Title: Mus musculus Nat8l (N-acetylaspartate synthetase)

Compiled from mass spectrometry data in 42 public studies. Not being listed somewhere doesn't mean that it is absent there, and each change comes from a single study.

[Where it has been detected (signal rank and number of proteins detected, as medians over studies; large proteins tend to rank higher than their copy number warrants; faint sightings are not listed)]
* cortex	rank 1600 of 6700 (1 study)
* subcutaneous adipose tissue	rank 2400 of 8700 (1 study)
* brown adipose tissue	rank 2300 of 6100 (3 studies, 2200 to 2500)
* adipose tissue	rank 2500 of 6500 (1 study)
* midbrain	rank 2500 of 5100 (1 study)
* visceral adipose tissue	rank 3500 of 8700 (1 study)
* cerebellum	rank 3200 of 7000 (2 studies, 2700 to 3700)
* dorsal root ganglion	rank 4000 of 8800 (2 studies, 3900 to 4100)
* hypothalamus	rank 3600 of 7100 (3 studies, 3400 to 3900)
* prefrontal cortex	rank 3200 of 5600 (2 studies, 2800 to 3700)
* forebrain excitatory neurons	rank 3100 of 4700 (1 study)
* brain	rank 3800 of 6900 (14 studies, middle half 3400 to 4400)
* hippocampus	rank 3800 of 6700 (5 studies, 1600 to 4500)
* striatum	rank 3800 of 5700 (3 studies, 3500 to 4800)
* thalamus	rank 5000 of 8800 (1 study)
* cerebral cortex	rank 4500 of 6800 (4 studies, 4100 to 4900)

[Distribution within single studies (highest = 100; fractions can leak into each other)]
* dorsal spinal cord 100, dorsal root ganglion 55, sciatic nerve 24

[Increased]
* 4 weeks vs 1 week of age, in brain of C57BL/6J mice: 3.1× (n=9)
* cold (5 °C) vs thermoneutral (30 °C), 3 weeks, in subcutaneous white adipose tissue of male C57BL/6J mice: 2.9× (n=5)

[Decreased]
* lysolecithin lesion at 14 dpi vs no injection, in corpus callosum of mice: 1.6× (n=5)
* high-fat diet-induced obesity vs chow-fed control, in inguinal white adipose tissue of adult male C57BL/6J mice: quantified only in chow control (n=5)

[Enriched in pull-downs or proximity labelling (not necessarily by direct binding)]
* Advillin-Cre TurboID vs Cre-negative control, both given biotin water, in streptavidin pull-downs from L3-L5 dorsal root ganglia of adult mice fed biotin water: quantified only in TurboID neurons (n=8)

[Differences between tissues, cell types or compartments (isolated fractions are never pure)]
* dorsal spinal cord vs dorsal root ganglia, in Mus musculus: 1.8× higher (n=6)